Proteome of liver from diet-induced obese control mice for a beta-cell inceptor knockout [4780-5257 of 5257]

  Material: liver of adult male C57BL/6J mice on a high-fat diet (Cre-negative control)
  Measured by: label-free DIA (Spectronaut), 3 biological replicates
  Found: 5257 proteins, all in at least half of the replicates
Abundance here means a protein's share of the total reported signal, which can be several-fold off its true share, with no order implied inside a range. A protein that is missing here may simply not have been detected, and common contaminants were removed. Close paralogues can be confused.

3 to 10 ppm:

  2410002F23Rik
  2700097O09Rik
  Aagab
  Abhd17b
  Ablim2
  Abraxas2
  Actr3b
  Adck1
  Adgre5
  Afm
  Agps
  AI182371
  Ampd3
  Anapc1
  Aoc3
  Ap4e1
  Apbb2
  Arfgap3
  Arfip2
  Arhgap12
  Arhgap31
  Arhgap6
  Arl6
  Armc8
  Asb13
  Atg9a
  Bcar3
  Bnip3
  Bpnt2
  Brk1
  Bzw2
  Capn5
  Capza1
  Carnmt1
  Cbl
  Ccny
  Cd163
  Cd2bp2
  Cd93
  Cdc16
  Cdc23
  Cdk14
  Cel
  Cela1
  Cep170
  Ces1b
  Coa7
  Col3a1
  Commd4
  Comtd1
  Cox7a2l
  Cpa2
  Crybg1
  D3Ertd751e
  Dapk1
  Ddx60
  Dennd4b
  Depdc5
  Dicer1
  Dmac2l
  Dmtn
  Dnajc5
  Dock10
  Dock4
  Dpm3
  Ehbp1
  Eif4ebp2
  Entpd6
  Erc2
  Evi5
  Evl
  Exoc3
  Extl3
  Ezh1
  F13a1
  Faim
  Fam241b
  Fbxl8
  Fcho2
  Fibp
  Fkbp7
  Fkbp9
  Fmnl2
  Frmd8
  Gabarapl2
  Gabpb1
  Gdap1
  Ghdc
  Gmds
  Gmfb
  Gpm6a
  Gpsm1
  Gripap1
  Gucy1a1
  H2ac20/Hist2h2aa1
  Hectd4
  Hltf
  Hmgn5
  Igfbp2
  Igfbp7
  Igkv4-57
  Impact
  Inpp5b
  Ipo13
  Irf2bp2
  Islr
  Isy1
  Itfg2
  Itgb5
  Jpt2
  Kifap3
  Kpna6
  Lamc1
  Lpl
  Lrig1
  Ltbp1
  Lyn
  Lyrm7
  Lyst
  Lztfl1
  Man2a2
  Map6
  Marcksl1
  Mark3
  Mcm2
  Mcrip2
  Mdn1
  Mesd
  Mettl16
  Mfap1a/Mfap1b
  Micos13
  Mien1
  Minpp1
  Mogat1
  Mrc2
  Mrpl40
  Mrpl49
  Mrps11
  Mrtfb
  Mtmr3
  Myom1
  Necab1
  Ngp
  Nmd3
  Nrbf2
  Nucb2
  Nup153
  Nup37
  Parl
  Parp4
  Pcdhgc3
  Pcid2
  Pclo
  Phf3
  Phip
  Phlda1
  Pik3ca
  Pip5k1c
  Plekhb1
  Plekho2
  Plgrkt
  Podn
  Poglut3
  Polr2a
  Polr3e
  Pop1
  Ppp6r2
  Prkcb
  Prmt9
  Prorp
  Prune1
  Rab24
  Rab33b
  Rac2
  Ralgps2
  Ranbp9
  Rap2b
  Rapgef2
  Rbck1
  Reps1
  Rimoc1
  Rnase1
  Robo4
  Rogdi
  Rpa1
  Rrp9
  Rtf1
  Rusc2
  Sec31b
  Sec61a2
  Sike1
  Sin3a
  Slc16a7
  Slc1a2
  Slc23a1
  Slc2a1
  Slc44a2
  Smg5
  Smim12
  Smoc1
  Snf8
  Sp4
  Spag7
  Sparc
  Spen
  Spta1
  Ssbp2
  Stk24
  Stxbp5
  Sub1
  Sun1
  Synrg
  Tacc2
  Taf5
  Tafazzin
  Tax1bp1
  Tbl1x
  Tbl1xr1
  Tdrp
  Tfe3
  Tgfbrap1
  Them6
  Tmem161a
  Tmem161b
  Tmem176b
  Tnrc6b
  Tom1l1
  Tor3a
  Trim16
  Trim47
  Ttpal
  Ubap2l
  Ubl5
  Ubqln2
  Uri1
  Usp20
  Uvrag
  Vav3
  Vbp1
  Vps50
  Vps8
  Vwa5b1
  Washc1
  Wbp11
  Wfs1
  Wwp2
  Ythdf2
  Ywhah
  Zer1
  Zhx3
  Zkscan1
  Zmiz1

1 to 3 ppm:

  8030462N17Rik
  Actl6a
  Ado
  Akap8
  Amotl2
  Ankrd52
  Apba1
  Arhgap21
  Arhgap32
  Arid2
  Arl5a
  Bag5
  Brox
  Brpf1
  C4bpa
  Ca5b
  Casc3
  Ccdc28a
  Ccdc6
  Ccdc85c
  Cd34
  Cd99
  Cdk9
  Cept1
  Chchd4
  Chmp2b
  Chmp6
  Clcn3
  Cnot3
  Col5a1
  Colec12
  Cox17
  Crybg3
  Dapk3
  Dcp1a
  Dda1
  Dennd11
  Dhx58
  Dip2b
  Dlc1
  Dlgap4
  Dmap1
  Dpy30
  Endod1
  Erlin1
  Exoc6
  Exosc8
  F8a1
  Fam107b
  Fam171b
  Fblim1
  Fcn1
  Fntb
  Gba2
  Ggct
  Gpalpp1
  Habp4
  Haghl
  Hexim2
  Hnmt
  Homer2
  Hook2
  Ighv6-6
  Igkv1-117
  Ikbip
  Il16
  Inpp4a
  Ints6
  Isca1
  Isyna1
  Kcmf1
  Kctd3
  Letmd1
  Lnpk
  Lrch3
  Lrrc57
  Ltbp4
  Map3k2
  Mapk8
  Marcks
  Mcm3
  Mfap2
  Mgrn1
  Mob2
  Mpp7
  Mrps15
  Msh2
  Mthfd1l
  Mtr
  Mxra8
  Mycbp
  Ncoa1
  Ncor1
  Nectin1
  Nek3
  Nes
  Nhp2
  Nr3c1
  Nsrp1
  Nt5dc3
  Nt5m
  Nubp1
  Nudt18
  Pan3
  Pde4dip
  Peak1
  Plcg2
  Plin5
  Plxna2
  Pnlip
  Ppbp
  Ppih
  Ppm1h
  Ppp1r11
  Ppp1r14a
  Ppp4c
  Prex1
  Prkcd
  Prkce
  Prkdc
  Prmt7
  Prpf18
  Ptp4a1
  Rabgap1l
  Ralgapa1
  Reps2
  Rin3
  Ring1
  Rmdn1
  Rnf214
  Rnf40
  Rragd
  Rwdd4
  Sash1
  Sdcbp
  Sdf4
  Serac1
  Serpina6
  Serpina7
  Serpinf1
  Sh3d19
  Sipa1l1
  Slc39a6
  Slc6a1
  Smarce1
  Smg8
  Smurf2
  Snca
  Son
  Sos2
  Sp100
  Sparcl1
  Spata2
  Stk10
  Strbp
  Stx12
  Svil
  Tab1
  Tbc1d1
  Tbk1
  Tfeb
  Tgfbr2
  Thumpd1
  Tiam1
  Tlcd4
  Tmsb10
  Tnks
  Tnks1bp1
  Tp53bp1
  Tp53bp2
  Tpd52l1
  Triap1
  Triobp
  Trmt1l
  Tsc22d2
  Tubb6
  Ube2f
  Usp12
  Usp45
  Vps33b
  Wipf3
  Zfp37
  Zfyve9

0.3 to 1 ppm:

  Aida
  Atp6v0c
  Blzf1
  Cd59a
  Cebpb
  Crppa
  Ctnnd2
  Folr2
  Fstl1
  Fxr2
  Gas7
  Hmg20a
  L1cam
  Lrrn4
  Map2
  Mlf2
  Mmrn1
  Nol8
  Ophn1
  Patj
  Pawr
  Pfdn2
  Ppp4r2
  Ptpn12
  Rabl6
  Rnf20
  RO60
  Rps6ka5
  Sbf2
  Sdc4
  Selenof
  Sh3bp2
  Smim29
  Sptbn4
  Stx7
  Stxbp6
  Syn2
  Tmem9
  Ubxn4
  Wdr47
  Zfp185

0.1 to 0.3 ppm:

  Amot
  Eps8